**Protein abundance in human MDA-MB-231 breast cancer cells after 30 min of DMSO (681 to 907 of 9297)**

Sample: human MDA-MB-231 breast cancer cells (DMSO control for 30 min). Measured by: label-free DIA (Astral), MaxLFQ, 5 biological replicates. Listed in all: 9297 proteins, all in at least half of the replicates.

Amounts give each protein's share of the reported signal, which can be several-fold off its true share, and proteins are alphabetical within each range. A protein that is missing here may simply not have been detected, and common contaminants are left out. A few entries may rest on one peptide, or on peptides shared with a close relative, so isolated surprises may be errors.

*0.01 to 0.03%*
symbol	accession	name
ABCF1	Q8NE71	ATP-binding cassette sub-family F member 1
ABHD14B	Q96IU4	Putative protein-lysine deacylase ABHD14B
ACO2	Q99798	Aconitate hydratase, mitochondrial
ACOT7	O00154	Cytosolic acyl coenzyme A thioester hydrolase
ACSL4	O60488	Long-chain-fatty-acid--CoA ligase 4
ADIRF	Q15847	Adipogenesis regulatory factor
AKR1A1	P14550	Aldo-keto reductase family 1 member A1
AP1M1	Q9BXS5	AP-1 complex subunit mu-1
APLP2	Q06481	Amyloid beta precursor like protein 2
APMAP	Q9HDC9	Adipocyte plasma membrane-associated protein
ARCN1	P48444	Coatomer subunit delta
ARF6	P62330	ADP-ribosylation factor 6
ARHGAP1	Q07960	Rho GTPase-activating protein 1
ARHGDIB	P52566	Rho GDP-dissociation inhibitor 2
ARL6IP5	O75915	PRA1 family protein 3
ARPC2	O15144	Actin-related protein 2/3 complex subunit 2
ATIC	P31939	Bifunctional purine biosynthesis protein ATIC
ATP2A2	P16615	Sarcoplasmic/endoplasmic reticulum calcium ATPase 2
ATP5F1C	P36542	ATP synthase F(1) complex subunit gamma, mitochondrial
ATP5PB	P24539	ATP synthase peripheral stalk subunit b, mitochondrial
ATP6V1B2	P21281	V-type proton ATPase subunit B, brain isoform
BASP1	P80723	Brain acid soluble protein 1
BAX	Q07812	Apoptosis regulator BAX
BCLAF1	Q9NYF8	Bcl-2-associated transcription factor 1
BLVRB	P30043	Flavin reductase (NADPH)
BOLA2	Q9H3K6	BolA-like protein 2
BTF3	P20290	Transcription factor BTF3
BTF3L4	Q96K17	Transcription factor BTF3 homolog 4
CALB2	P22676	Calretinin
CAND1	Q86VP6	Cullin-associated NEDD8-dissociated protein 1
CARS1	P49589	Cysteine--tRNA ligase, cytoplasmic
CCNDBP1	O95273	Cyclin-D1-binding protein 1
CD82	P27701	CD82 antigen
CD9	P21926	CD9 antigen
CDC37	Q16543	Hsp90 co-chaperone Cdc37
CHMP4B	Q9H444	Charged multivesicular body protein 4b
CIRBP	Q14011	Cold-inducible RNA-binding protein
CNIH4	Q9P003	Protein cornichon homolog 4
CNP	P09543	2',3'-cyclic-nucleotide 3'-phosphodiesterase
COPG1	Q9Y678	Coatomer subunit gamma-1
COTL1	Q14019	Coactosin-like protein
COX5A	P20674	Cytochrome c oxidase subunit 5A, mitochondrial
COX6C	P09669	Cytochrome c oxidase subunit 6C
CPSF6	Q16630	Cleavage and polyadenylation specificity factor subunit 6
CS	O75390	Citrate synthase, mitochondrial
CSRP1	P21291	Cysteine and glycine-rich protein 1
CTPS1	P17812	CTP synthase 1
CTSB	P07858	Cathepsin B
CYC1	P08574	Cytochrome c1, heme protein, mitochondrial
CYCS	P99999	Cytochrome c
CZIB	Q9NWV4	CXXC motif containing zinc binding protein
DBNL	Q9UJU6	Drebrin-like protein
DCTD	P32321	Deoxycytidylate deaminase
DCTN2	Q13561	Dynactin subunit 2
DDAH1	O94760	N(G),N(G)-dimethylarginine dimethylaminohydrolase 1
DDX17	Q92841	Probable ATP-dependent RNA helicase DDX17
DDX21	Q9NR30	Nucleolar RNA helicase 2
DDX27	Q96GQ7	Probable ATP-dependent RNA helicase DDX27
DDX6	P26196	Probable ATP-dependent RNA helicase DDX6
DHX15	O43143	ATP-dependent RNA helicase DHX15
DTYMK	P23919	Thymidylate kinase
DUT	P33316	Deoxyuridine 5'-triphosphate nucleotidohydrolase, mitochondrial
DYNC1I2	Q13409	Cytoplasmic dynein 1 intermediate chain 2
ECE1	P42892	Endothelin-converting enzyme 1
EDF1	O60869	Endothelial differentiation-related factor 1
EEF1E1	O43324	Eukaryotic translation elongation factor 1 epsilon-1
EFHD2	Q96C19	EF-hand domain-containing protein D2
EFTUD2	Q15029	116 kDa U5 small nuclear ribonucleoprotein component
EIF3A	Q14152	Eukaryotic translation initiation factor 3 subunit A
EIF3C	Q99613	Eukaryotic translation initiation factor 3 subunit C
EIF3D	O15371	Eukaryotic translation initiation factor 3 subunit D
EIF3E	P60228	Eukaryotic translation initiation factor 3 subunit E
EIF3F	O00303	Eukaryotic translation initiation factor 3 subunit F
EIF3G	O75821	Eukaryotic translation initiation factor 3 subunit G
EIF3K	Q9UBQ5	Eukaryotic translation initiation factor 3 subunit K
EIF3L	Q9Y262	Eukaryotic translation initiation factor 3 subunit L
EIF4E	P06730	Eukaryotic translation initiation factor 4E
ELAVL1	Q15717	ELAV-like protein 1
ENOPH1	Q9UHY7	Enolase-phosphatase E1
EPB41	P11171	Protein 4.1
EPRS1	P07814	Bifunctional glutamate/proline--tRNA ligase
ERGIC2	Q96RQ1	Endoplasmic reticulum-Golgi intermediate compartment protein 2
ESYT1	Q9BSJ8	Extended synaptotagmin-1
F3	P13726	Tissue factor
FADS2	O95864	Acyl-CoA 6-desaturase
FAF2	Q96CS3	FAS-associated factor 2
FBL	P22087	rRNA 2'-O-methyltransferase fibrillarin
FKBP4	Q02790	Peptidyl-prolyl cis-trans isomerase FKBP4
FTL	P02792	Ferritin light chain
GAR1	Q9NY12	H/ACA ribonucleoprotein complex subunit 1
GARS1	P41250	Glycine--tRNA ligase
GLRX3	O76003	Glutaredoxin-3
GLS	O94925	Glutaminase kidney isoform, mitochondrial
GMFB	P60983	Glia maturation factor beta
GNAI2	P04899	Guanine nucleotide-binding protein G(i) subunit alpha-2
GNB2	P62879	Guanine nucleotide-binding protein G(I)/G(S)/G(T) subunit beta-2
GNG12	Q9UBI6	Guanine nucleotide-binding protein G(I)/G(S)/G(O) subunit gamma-12
GOT2	P00505	Aspartate aminotransferase, mitochondrial
GRSF1	Q12849	G-rich sequence factor 1
HADHA	P40939	Trifunctional enzyme subunit alpha, mitochondrial
HEBP1	Q9NRV9	Heme-binding protein 1
HIBADH	P31937	3-hydroxyisobutyrate dehydrogenase, mitochondrial
HINT2	Q9BX68	Adenosine 5'-monophosphoramidase HINT2
HK1	P19367	Hexokinase-1
HNRNPH3	P31942	Heterogeneous nuclear ribonucleoprotein H3
HSD17B10	Q99714	3-hydroxyacyl-CoA dehydrogenase type-2
HYPK	Q9NX55	Huntingtin-interacting protein K
IDH3A	P50213	Isocitrate dehydrogenase [NAD] subunit alpha, mitochondrial
IDI1	Q13907	Isopentenyl-diphosphate Delta-isomerase 1
IGFBP7	Q16270	Insulin-like growth factor-binding protein 7
INF2	Q27J81	Inverted formin-2
ISG15	P05161	Ubiquitin-like protein ISG15
JPT2	Q9H910	Jupiter microtubule associated homolog 2
KIF5B	P33176	Kinesin-1 heavy chain
KPNA1	P52294	Importin subunit alpha-5
KTN1	Q86UP2	Kinectin
LARS1	Q9P2J5	Leucine--tRNA ligase, cytoplasmic
LGALS3BP	Q08380	Galectin-3-binding protein
LMNB2	Q03252	Lamin-B2
LPP	Q93052	Lipoma-preferred partner
LSM4	Q9Y4Z0	U6 snRNA-associated Sm-like protein LSm4
LTA4H	P09960	Leukotriene A-4 hydrolase
LUC7L2	Q9Y383	Putative RNA-binding protein Luc7-like 2
LYPLA2	O95372	Acyl-protein thioesterase 2
MACF1	Q9UPN3	Microtubule-actin cross-linking factor 1, isoforms 1/2/3/4/5
MGST1	P10620	Microsomal glutathione S-transferase 1
MRPL12	P52815	Large ribosomal subunit protein bL12m
NANS	Q9NR45	N-acetylneuraminate-9-phosphate synthase
NARS1	O43776	Asparagine--tRNA ligase, cytoplasmic
NDUFA8	P51970	NADH dehydrogenase [ubiquinone] 1 alpha subcomplex subunit 8
NMES1	Q9C002	Normal mucosa of esophagus-specific gene 1 protein
NMT1	P30419	Glycylpeptide N-tetradecanoyltransferase 1
NNMT	P40261	Nicotinamide N-methyltransferase
NUCB2	P80303	Nucleobindin-2
OSBPL3	Q9H4L5	Oxysterol-binding protein-related protein 3
OSTC	Q9NRP0	Oligosaccharyltransferase complex subunit OSTC
P4HA1	P13674	Prolyl 4-hydroxylase subunit alpha-1
PAK2	Q13177	Serine/threonine-protein kinase PAK 2
PDAP1	Q13442	28 kDa heat- and acid-stable phosphoprotein
PDCD6	O75340	Programmed cell death protein 6
PDLIM5	Q96HC4	PDZ and LIM domain protein 5
PDLIM7	Q9NR12	PDZ and LIM domain protein 7
PEPD	P12955	Xaa-Pro dipeptidase
PFDN1	O60925	Prefoldin subunit 1
PGRMC2	O15173	Membrane-associated progesterone receptor component 2
PNP	P00491	Purine nucleoside phosphorylase
PPA2	Q9H2U2	Inorganic pyrophosphatase 2, mitochondrial
PRMT1	Q99873	Protein arginine N-methyltransferase 1
PRPF19	Q9UMS4	Pre-mRNA-processing factor 19
PRPF8	Q6P2Q9	Pre-mRNA-processing-splicing factor 8
PSMB7	Q99436	Proteasome subunit beta type-7
PSMB8	P28062	Proteasome subunit beta type-8
PSMC4	P43686	26S proteasome regulatory subunit 6B
PSMC5	P62195	26S proteasome regulatory subunit 8
PSMD1	Q99460	26S proteasome non-ATPase regulatory subunit 1
PSMD6	Q15008	26S proteasome non-ATPase regulatory subunit 6
PSME3	P61289	Proteasome activator complex subunit 3
RARS1	P54136	Arginine--tRNA ligase, cytoplasmic
RBBP4	Q09028	Histone-binding protein RBBP4
RDX	P35241	Radixin
REEP5	Q00765	Receptor expression-enhancing protein 5
RHOG	P84095	Rho-related GTP-binding protein RhoG
RPA2	P15927	Replication protein A 32 kDa subunit
RPL28	P46779	Large ribosomal subunit protein eL28
RPL37A	P61513	Large ribosomal subunit protein eL43
RPL38	P63173	Large ribosomal subunit protein eL38
RPS23	P62266	Small ribosomal subunit protein uS12
RPS27L	Q71UM5	Ribosomal protein eS27-like
SAFB2	Q14151	Scaffold attachment factor B2
SAR1A	Q9NR31	Small COPII coat GTPase SAR1A
SARS1	P49591	Serine--tRNA ligase, cytoplasmic
SCP2	P22307	Sterol carrier protein 2
SCRN1	Q12765	Secernin-1
SEC13	P55735	Protein SEC13 homolog
SEC22B	O75396	Vesicle-trafficking protein SEC22b
SEC23A	Q15436	Protein transport protein Sec23A
SEPTIN11	Q9NVA2	Septin-11
SEPTIN9	Q9UHD8	Septin-9
SERPINB9	P50453	Serpin B9
SF3B1	O75533	Splicing factor 3B subunit 1
SLC25A1	P53007	Tricarboxylate transport protein, mitochondrial
SLC25A24	Q6NUK1	Mitochondrial adenyl nucleotide antiporter SLC25A24
SLK	Q9H2G2	STE20-like serine/threonine-protein kinase
SNRPD2	P62316	Small nuclear ribonucleoprotein Sm D2
SNRPD3	P62318	Small nuclear ribonucleoprotein Sm D3
SNRPE	P62304	Small nuclear ribonucleoprotein E
SNRPGP15/SNRPG	A8MWD9	Putative small nuclear ribonucleoprotein G-like protein 15
SNX12	Q9UMY4	Sorting nexin-12
SOAT1	P35610	Sterol O-acyltransferase 1
SOD2	P04179	Superoxide dismutase [Mn], mitochondrial
SPANXB1	Q9NS25	Sperm protein associated with the nucleus on the X chromosome B1
SRI	P30626	Sorcin
SRP54	P61011	Signal recognition particle subunit SRP54
SRP72	O76094	Signal recognition particle subunit SRP72
SSR3	Q9UNL2	Translocon-associated protein subunit gamma
SSRP1	Q08945	FACT complex subunit SSRP1
STOML2	Q9UJZ1	Stomatin-like protein 2, mitochondrial
STRAP	Q9Y3F4	Serine-threonine kinase receptor-associated protein
SUMF2	Q8NBJ7	Inactive C-alpha-formylglycine-generating enzyme 2
SUMO1	P63165	Small ubiquitin-related modifier 1
SVIL	O95425	Supervillin
TARDBP	Q13148	TAR DNA-binding protein 43
TBCB	Q99426	Tubulin-folding cofactor B
TFAM	Q00059	Transcription factor A, mitochondrial
TIMM44	O43615	Mitochondrial import inner membrane translocase subunit TIM44
TMA7	Q9Y2S6	Translation machinery-associated protein 7
TMCO1	Q9UM00	Calcium load-activated calcium channel
TMED2	Q15363	Transmembrane emp24 domain-containing protein 2
TMED7	Q9Y3B3	Transmembrane emp24 domain-containing protein 7
TOP2A	P11388	DNA topoisomerase 2-alpha
TRA2B	P62995	Transformer-2 protein homolog beta
TRAP1	Q12931	Heat shock protein 75 kDa, mitochondrial
TRIM25	Q14258	E3 ubiquitin/ISG15 ligase TRIM25
TRIM28	Q13263	Transcription intermediary factor 1-beta
TSN	Q15631	Translin
TSPO	P30536	Translocator protein
TTC1	Q99614	Tetratricopeptide repeat protein 1
TUBB2A	Q13885	Tubulin beta-2A chain
TXNRD1	Q16881	Thioredoxin reductase 1, cytoplasmic
UAP1L1	Q3KQV9	UDP-N-acetylhexosamine pyrophosphorylase-like protein 1
UBAP2L	Q14157	Ubiquitin-associated protein 2-like
UBE2K	P61086	Ubiquitin-conjugating enzyme E2 K
UCHL3	P15374	Ubiquitin carboxyl-terminal hydrolase isozyme L3
USP14	P54578	Ubiquitin carboxyl-terminal hydrolase 14
VPS29	Q9UBQ0	Vacuolar protein sorting-associated protein 29
VPS35	Q96QK1	Vacuolar protein sorting-associated protein 35
YARS1	P54577	Tyrosine--tRNA ligase, cytoplasmic